Scavenger receptor cysteine rich family member with 5 domains (SSC5D) in Equus caballus [A0A9L0TGE4]

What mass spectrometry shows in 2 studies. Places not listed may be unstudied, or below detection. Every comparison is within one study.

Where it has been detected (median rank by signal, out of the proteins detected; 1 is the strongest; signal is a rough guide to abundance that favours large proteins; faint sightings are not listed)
- superficial digital flexor tendon: rank 1400 of 4600 (1 study)
- common digital extensor tendon: rank 1500 of 3800 (1 study)
- deep digital flexor tendon: rank 1700 of 3900 (1 study)
- left atrium: rank 1700 of 2500 (1 study)